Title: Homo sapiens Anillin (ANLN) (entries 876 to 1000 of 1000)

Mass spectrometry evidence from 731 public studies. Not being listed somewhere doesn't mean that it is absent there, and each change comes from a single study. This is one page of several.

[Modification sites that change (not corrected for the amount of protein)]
- S54 phosphorylation (Q9NQW6): human NCI-H358 lung cancer cells; MRTX1257 (24 h) vs DMSO: 1.5× lower (n=4)
- S54 phosphorylation (Q9NQW6): human Jurkat T cells; activation for 18 h vs unstimulated: 2× lower (n=3)
- S54 phosphorylation (Q9NQW6): human MIA PaCa-2 pancreatic cancer cells; MRTX1257 (24 h) vs DMSO: 1.8× lower (n=4)
- S54 phosphorylation (Q9NQW6): human pancreatic ductal adenocarcinoma cells; copanlisib (24 h) vs vehicle control (24 h): 1.9× lower (n=3)
- S54 phosphorylation (Q9NQW6): human pancreatic ductal adenocarcinoma cells; copanlisib plus subasumstat (24 h) vs vehicle control (24 h): 1.8× lower (n=3)
- S54 phosphorylation (Q9NQW6): human RPE1 epithelial cells; DYRK1B-SFB overexpression (doxycycline, 36 h) vs DYRK1B control line: 2.1× lower (n=2)
- S54 phosphorylation (Q9NQW6): human RPE-1 retinal pigment epithelial cells; DYRK1A(WT)-SFB overexpression vs parental: 2.5× lower (n=4)
- S54 phosphorylation (Q9NQW6): human RPE-1 retinal pigment epithelial cells; kinase-dead DYRK1A(K188R)-SFB vs wild-type DYRK1A-SFB overexpression: 2.4× higher (n=4)
- S54 phosphorylation (Q9NQW6): human pluripotent stem cells differentiating into cerebral organoids; 4 days vs 0 min of differentiation: 1.4× lower (n=4)
- S54 phosphorylation (Q9NQW6): human pluripotent stem cells differentiating into cerebral organoids; 8 days vs 0 min of differentiation: 1.8× lower (n=4)
- S54 phosphorylation (Q9NQW6): human SW837 colorectal cancer cells; MRTX1257 (72 h) vs DMSO: 1.6× lower (n=4)
- S54 phosphorylation (Q9NQW6): human U251 glioblastoma cells; 10 µM ALGERNON (72 h) vs untreated: 1.9× higher (n=4)
- S553 phosphorylation (Q9NQW6): human RPE1 epithelial cells; DYRK1B-SFB overexpression (doxycycline, 36 h) vs DYRK1B control line: 1.5× lower (n=2)
- S553 phosphorylation (Q9NQW6): human RPE-1 retinal pigment epithelial cells; DYRK1A(WT)-SFB overexpression vs parental: 2.4× lower (n=4)
- S553 phosphorylation (Q9NQW6): human RPE-1 retinal pigment epithelial cells; kinase-dead DYRK1A(K188R)-SFB vs wild-type DYRK1A-SFB overexpression: 2.4× higher (n=4)
- S553 phosphorylation (Q9NQW6): human SW-480 colorectal adenocarcinoma cells; LB-100 (4 µM, 12 h) vs untreated: 1.8× higher (n=4)
- S561 phosphorylation (Q9NQW6): human foreskin fibroblast HFF-1 cells; monkeypox virus infection (24 h) vs mock: 2.4× lower (n=5)
- S561 phosphorylation (Q9NQW6): human OVCAR-8 ovarian cancer cells; brigatinib (2.5 µM, 24 h) vs untreated: 1.9× lower (n=3)
- S561 phosphorylation (Q9NQW6): human PANC-1 pancreatic carcinoma cells; vvDD-IL2 vaccinia virus infection vs mock: 1.5× lower (n=4)
- S562 phosphorylation (Q9NQW6): human U251 glioblastoma cells; 10 µM ALGERNON (72 h) vs untreated: 1.8× higher (n=4)
- S642 phosphorylation (Q9NQW6): human BL-2 Burkitt lymphoma cells; 30 min anti-IgM stimulation vs unstimulated, both with DMSO solvent: 2.6× lower (n=2)
- S642 phosphorylation (Q9NQW6): human MIA PaCa-2 pancreatic cancer cells; MRTX1257 (24 h) vs DMSO: 2.3× lower (n=4)
- S642 phosphorylation (Q9NQW6): human PANC-1 pancreatic carcinoma cells; vvDD-IL2 vaccinia virus infection vs mock: 1.8× lower (n=4)
- S642 phosphorylation (Q9NQW6): human pancreatic ductal adenocarcinoma cells; copanlisib (24 h) vs vehicle control (24 h): 1.7× lower (n=3)
- S642 phosphorylation (Q9NQW6): human retinal pigment epithelial cells; USP7 inhibitor (2 h) vs untreated: 1.7× higher (n=3)
- S642 phosphorylation (Q9NQW6): human retinal pigment epithelial cells; USP7 inhibitor (4 h) vs untreated: 2.7× higher (n=2)
- S642 phosphorylation (Q9NQW6): human retinal pigment epithelial cells; okadaic acid vs untreated: 1.5× higher (n=3)
- S642 phosphorylation (Q9NQW6): human pluripotent stem cells differentiating into cerebral organoids; 4 days vs 0 min of differentiation: 1.9× lower (n=4)
- S642 phosphorylation (Q9NQW6): human pluripotent stem cells differentiating into cerebral organoids; 8 days vs 0 min of differentiation: 2.9× lower (n=4)
- S642 phosphorylation (Q9NQW6): human SW-480 colorectal adenocarcinoma cells; LB-100 (4 µM, 12 h) vs untreated: 2.6× higher (n=4)
- S65 phosphorylation (Q9NQW6): human NCI-H358 lung cancer cells; MRTX1257 (24 h) vs DMSO: 2× lower (n=4)
- S65 phosphorylation (Q9NQW6): human MIA PaCa-2 pancreatic cancer cells; MRTX1257 (24 h) vs DMSO: 2.3× lower (n=4)
- S65 phosphorylation (Q9NQW6): human OVCAR5 ovarian cancer cells; cisplatin for 24 h vs untreated, V5-CT45 cells: quantified only in CT45 untreated (n=4)
- S65 phosphorylation (Q9NQW6): human pancreatic ductal adenocarcinoma cells; copanlisib (24 h) vs vehicle control (24 h): 2.1× lower (n=3)
- S65 phosphorylation (Q9NQW6): human pancreatic ductal adenocarcinoma cells; copanlisib plus subasumstat (24 h) vs vehicle control (24 h): 1.9× lower (n=3)
- S65 phosphorylation (Q9NQW6): human RPE-1 retinal pigment epithelial cells; DYRK1A(WT)-SFB overexpression vs parental: 3.3× lower (n=4)
- S65 phosphorylation (Q9NQW6): human RPE-1 retinal pigment epithelial cells; kinase-dead DYRK1A(K188R)-SFB vs wild-type DYRK1A-SFB overexpression: 3.6× higher (n=4)
- S65 phosphorylation (Q9NQW6): human pluripotent stem cells differentiating into cerebral organoids; 4 days vs 0 min of differentiation: 2× lower (n=4)
- S65 phosphorylation (Q9NQW6): human pluripotent stem cells differentiating into cerebral organoids; 8 days vs 0 min of differentiation: 3.4× lower (n=4)
- S658 phosphorylation (Q9NQW6): human OVCAR5 ovarian cancer cells; cisplatin for 24 h vs untreated, V5-CT45 cells: 1.8× lower (n=4)
- S658 phosphorylation (Q9NQW6): human OVCAR-8 ovarian cancer cells; brigatinib (2.5 µM, 24 h) vs untreated: 2.9× lower (n=3)
- S658 phosphorylation (Q9NQW6): human RPE-1 retinal pigment epithelial cells; DYRK1A(WT)-SFB overexpression vs parental: 1.6× lower (n=4)
- S658 phosphorylation (Q9NQW6): human RPE-1 retinal pigment epithelial cells; kinase-dead DYRK1A(K188R)-SFB vs wild-type DYRK1A-SFB overexpression: 1.9× higher (n=4)
- S658 phosphorylation (Q9NQW6): human SW-480 colorectal adenocarcinoma cells; LB-100 (4 µM, 12 h) vs untreated: 2.1× higher (n=4)
- S658 phosphorylation (Q9NQW6): human U2OS osteosarcoma cells; ionizing irradiation vs untreated, urea lysis: 2.4× higher (n=3)
- S658 phosphorylation (Q9NQW6): human U2OS osteosarcoma cells; ionizing irradiation vs untreated, RNA-Bee lysis: 2.1× higher (n=3)
- S661 phosphorylation (Q9NQW6): human NCI-H358 lung cancer cells; MRTX1257 (24 h) vs DMSO: 1.5× lower (n=4)
- S661 phosphorylation (Q9NQW6): human MIA PaCa-2 pancreatic cancer cells; MRTX1257 (24 h) vs DMSO: 1.4× lower (n=4)
- S661 phosphorylation (Q9NQW6): human OVCAR-8 ovarian cancer cells; brigatinib (2.5 µM, 1 h) vs untreated: 2.2× lower (n=3)
- S661 phosphorylation (Q9NQW6): human OVCAR-8 ovarian cancer cells; brigatinib (2.5 µM, 24 h) vs untreated: 2.2× lower (n=3)
- S661 phosphorylation (Q9NQW6): human pancreatic ductal adenocarcinoma cells; copanlisib (24 h) vs vehicle control (24 h): 1.8× lower (n=3)
- S661 phosphorylation (Q9NQW6): human retinal pigment epithelial cells; USP7 inhibitor (4 h) vs untreated: 1.5× higher (n=2)
- S661 phosphorylation (Q9NQW6): human RPE-1 retinal pigment epithelial cells; DYRK1A(WT)-SFB overexpression vs parental: 5.1× lower (n=4)
- S661 phosphorylation (Q9NQW6): human RPE-1 retinal pigment epithelial cells; kinase-dead DYRK1A(K188R)-SFB vs wild-type DYRK1A-SFB overexpression: 7.8× higher (n=4)
- S661 phosphorylation (Q9NQW6): human pluripotent stem cells differentiating into cerebral organoids; 8 days vs 0 min of differentiation: 1.4× lower (n=4)
- S661 phosphorylation (Q9NQW6): human SW-480 colorectal adenocarcinoma cells; LB-100 (4 µM, 12 h) vs untreated: 1.6× higher (n=4)
- S661 phosphorylation (Q9NQW6): human SW837 colorectal cancer cells; MRTX1257 (72 h) vs DMSO: 1.8× lower (n=4)
- S664 phosphorylation (Q9NQW6): human retinal pigment epithelial cells; USP7 inhibitor (4 h) vs untreated: 1.5× higher (n=2)
- S688 phosphorylation (Q9NQW6): human retinal pigment epithelial cells; USP7 inhibitor (4 h) vs untreated: 1.3× higher (n=2)
- S688 phosphorylation (Q9NQW6): human retinal pigment epithelial cells; okadaic acid vs untreated: 5.9× higher (n=3)
- S72 phosphorylation (Q9NQW6): human foreskin fibroblast HFF-1 cells; monkeypox virus infection (24 h) vs mock: 3.1× lower (n=5)
- S72 phosphorylation (Q9NQW6): human PANC-1 pancreatic carcinoma cells; vvDD-IL2 vaccinia virus infection vs mock: 1.9× lower (n=4)
- S72 phosphorylation (Q9NQW6): human pancreatic ductal adenocarcinoma cells; copanlisib (24 h) vs vehicle control (24 h): 1.8× lower (n=3)
- S72 phosphorylation (Q9NQW6): human pancreatic ductal adenocarcinoma cells; copanlisib plus subasumstat (24 h) vs vehicle control (24 h): 1.7× lower (n=3)
- S72 phosphorylation (Q9NQW6): human RPE1 epithelial cells; DYRK1B-SFB overexpression (doxycycline, 36 h) vs DYRK1B control line: 1.4× lower (n=2)
- S72 phosphorylation (Q9NQW6): human pluripotent stem cells differentiating into cerebral organoids; 4 days vs 0 min of differentiation: 2.1× lower (n=4)
- S72 phosphorylation (Q9NQW6): human pluripotent stem cells differentiating into cerebral organoids; 8 days vs 0 min of differentiation: 2× lower (n=4)
- S72 phosphorylation (Q9NQW6): human SW-480 colorectal adenocarcinoma cells; LB-100 (4 µM, 12 h) vs untreated: 1.5× higher (n=4)
- S72 phosphorylation (Q9NQW6): human U251 glioblastoma cells; 10 µM ALGERNON (72 h) vs untreated: 1.5× higher (n=4)
- S792 phosphorylation (Q9NQW6): human A549-ACE2 cells; SARS-CoV-2 infection (24 h) vs mock: 4.3× higher (n=3)
- S792 phosphorylation (Q9NQW6): human NCI-H358 lung cancer cells; MRTX1257 (24 h) vs DMSO: 1.5× lower (n=4)
- S792 phosphorylation (Q9NQW6): human HCT116 cells; Salmonella infection (30 min) vs uninfected: 2.1× higher (n=3)
- S792 phosphorylation (Q9NQW6): human HCT116 cells; Salmonella infection (2 h) vs uninfected: 3.8× higher (n=3)
- S792 phosphorylation (Q9NQW6): human HCT116 cells; Salmonella infection for 2 h vs 30 min: 1.8× higher (n=3)
- S792 phosphorylation (Q9NQW6): human foreskin fibroblast HFF-1 cells; monkeypox virus infection (24 h) vs mock: 3.5× higher (n=5)
- S792 phosphorylation (Q9NQW6): human liver cancer cells; PIM3 overexpression vs control: 2.8× higher (n=3)
- S792 phosphorylation (Q9NQW6): human retinal pigment epithelial cells; USP7 inhibitor (2 h) vs untreated: 3.3× higher (n=3)
- S792 phosphorylation (Q9NQW6): human retinal pigment epithelial cells; USP7 inhibitor (4 h) vs untreated: 3.3× higher (n=2)
- S792 phosphorylation (Q9NQW6): human retinal pigment epithelial cells; okadaic acid vs untreated: 1.8× higher (n=3)
- S792 phosphorylation (Q9NQW6): human SW-480 colorectal adenocarcinoma cells; LB-100 (4 µM, 12 h) vs untreated: 2.3× higher (n=4)
- S792 phosphorylation (Q9NQW6): human U251 glioblastoma cells; 10 µM ALGERNON (72 h) vs untreated: 3× higher (n=4)
- S800 phosphorylation (Q9NQW6): human OVCAR-8 ovarian cancer cells; brigatinib (2.5 µM, 24 h) vs untreated: 1.6× higher (n=3)
- S927 phosphorylation (Q9NQW6): human A549 cells; HBSS starvation (1 h) vs fed DMEM: 1.8× lower (n=6)
- S927 phosphorylation (Q9NQW6): human SW-480 colorectal adenocarcinoma cells; LB-100 (4 µM, 12 h) vs untreated: 4.5× higher (n=4)
- S927 phosphorylation (Q9NQW6): human U251 glioblastoma cells; 10 µM ALGERNON (72 h) vs untreated: 1.7× higher (n=4)
- S927 phosphorylation (Q9NQW6): human U2OS osteosarcoma cells; ionizing irradiation vs untreated, urea lysis: 2.8× lower (n=3)
- S99 phosphorylation (Q9NQW6): human OVCAR5 ovarian cancer cells; cisplatin for 24 h vs untreated, V5-CT45 cells: quantified only in CT45 cisplatin 24h (n=4)
- T1055 phosphorylation (Q9NQW6): human retinal pigment epithelial cells; USP7 inhibitor (2 h) vs untreated: 1.8× higher (n=3)
- T1055 phosphorylation (Q9NQW6): human retinal pigment epithelial cells; USP7 inhibitor (4 h) vs untreated: 2.1× higher (n=2)
- T194 phosphorylation (Q9NQW6): human A549 cells; HBSS starvation (1 h) vs fed DMEM: 2.6× lower (n=6)
- T194 phosphorylation (Q9NQW6): FACS-sorted erythroid cells from in vitro differentiation of human CD34+ hematopoietic stem and progenitor cells; orthochromatic stage vs polychromatophilic stage: 4× lower (n=4)
- T194 phosphorylation (Q9NQW6): human HaCaT cells; 10% serum (10 min) vs untreated: 1.6× lower (n=4)
- T194 phosphorylation (Q9NQW6): human HCT116 cells; Salmonella infection (30 min) vs uninfected: 3× lower (n=3)
- T194 phosphorylation (Q9NQW6): human HCT116 cells; Salmonella infection (2 h) vs uninfected: 3.6× lower (n=3)
- T194 phosphorylation (Q9NQW6): human U251 glioblastoma cells; 10 µM ALGERNON (72 h) vs untreated: 2.3× higher (n=4)
- T194 phosphorylation (Q9NQW6): human U2OS osteosarcoma cells; ionizing irradiation vs untreated, urea lysis: 4.2× lower (n=3)
- T194 phosphorylation (Q9NQW6): human U2OS osteosarcoma cells; ionizing irradiation vs untreated, RNA-Bee lysis: 4.5× lower (n=3)
- T320 phosphorylation (Q9NQW6): human ML-1 cells; 10% serum (10 min) vs untreated: 2.2× lower (n=4)
- T320 phosphorylation (Q9NQW6): human OVCAR5 ovarian cancer cells; cisplatin for 24 h vs untreated, V5-CT45 cells: 2.5× higher (n=4)
- T320 phosphorylation (Q9NQW6): human PANC-1 pancreatic carcinoma cells; vvDD-IL2 vaccinia virus infection vs mock: 1.7× lower (n=4)
- T320 phosphorylation (Q9NQW6): human retinal pigment epithelial cells; okadaic acid vs untreated: 1.5× lower (n=3)
- T320 phosphorylation (Q9NQW6): human SW-480 colorectal adenocarcinoma cells; LB-100 (4 µM, 12 h) vs untreated: 2.7× higher (n=4)
- T341 phosphorylation (Q9NQW6): human retinal pigment epithelial cells; USP7 inhibitor (2 h) vs untreated: 1.3× higher (n=3)
- T341 phosphorylation (Q9NQW6): human retinal pigment epithelial cells; USP7 inhibitor (4 h) vs untreated: 1.7× higher (n=2)
- T341 phosphorylation (Q9NQW6): human retinal pigment epithelial cells; okadaic acid vs untreated: 3× higher (n=3)
- T364 phosphorylation (Q9NQW6): human A549 cells; HBSS starvation (1 h) vs fed DMEM: 2.4× lower (n=6)
- T364 phosphorylation (Q9NQW6): human BL-2 Burkitt lymphoma cells; 30 min anti-IgM stimulation vs unstimulated, both with DMSO solvent: 4× lower (n=2)
- T364 phosphorylation (Q9NQW6): human BT-474 cells; 10% serum (10 min) vs untreated: 1.6× lower (n=4)
- T364 phosphorylation (Q9NQW6): human MIA PaCa-2 pancreatic cancer cells; MRTX1257 (24 h) vs DMSO: 1.9× lower (n=4)
- T364 phosphorylation (Q9NQW6): human PANC-1 pancreatic carcinoma cells; vvDD-IL2 vaccinia virus infection vs mock: 2× lower (n=4)
- T364 phosphorylation (Q9NQW6): human pluripotent stem cells differentiating into cerebral organoids; 4 days vs 0 min of differentiation: 1.4× lower (n=4)
- T364 phosphorylation (Q9NQW6): human pluripotent stem cells differentiating into cerebral organoids; 8 days vs 0 min of differentiation: 1.7× lower (n=4)
- T364 phosphorylation (Q9NQW6): human SW-480 colorectal adenocarcinoma cells; LB-100 (4 µM, 12 h) vs untreated: 5.1× higher (n=4)
- T364 phosphorylation (Q9NQW6): human SW837 colorectal cancer cells; MRTX1257 (72 h) vs DMSO: 1.7× lower (n=4)
- T364 phosphorylation (Q9NQW6): human U2OS osteosarcoma cells; ionizing irradiation vs untreated, urea lysis: 5.2× lower (n=3)
- T364 phosphorylation (Q9NQW6): human U2OS osteosarcoma cells; ionizing irradiation vs untreated, RNA-Bee lysis: 3.6× lower (n=3)
- T393 phosphorylation (Q9NQW6): human SW-480 colorectal adenocarcinoma cells; LB-100 (4 µM, 12 h) vs untreated: 3.9× higher (n=4)
- T397 phosphorylation (Q9NQW6): human U251 glioblastoma cells; 10 µM ALGERNON (72 h) vs untreated: 2.3× higher (n=4)
- T397 and/or T401 phosphorylation (Q9NQW6): human retinal pigment epithelial cells; USP7 inhibitor (4 h) vs untreated: 2.5× higher (n=2)
- T401 phosphorylation (Q9NQW6): human PANC-1 pancreatic carcinoma cells; vvDD-IL2 vaccinia virus infection vs mock: 1.6× lower (n=4)
- T401 phosphorylation (Q9NQW6): human SW-480 colorectal adenocarcinoma cells; LB-100 (4 µM, 12 h) vs untreated: 4.4× higher (n=4)
- T401 phosphorylation (Q9NQW6): human U251 glioblastoma cells; 10 µM ALGERNON (72 h) vs untreated: 2.4× higher (n=4)
- T472 phosphorylation (Q9NQW6): human PANC-1 pancreatic carcinoma cells; vvDD-IL2 vaccinia virus infection vs mock: 1.4× lower (n=4)
- T472 phosphorylation (Q9NQW6): human U251 glioblastoma cells; 10 µM ALGERNON (72 h) vs untreated: 2.7× higher (n=4)
- T912 phosphorylation (Q9NQW6): human RPE1 epithelial cells; DYRK1B-SFB overexpression (doxycycline, 36 h) vs DYRK1B control line: 1.4× higher (n=2)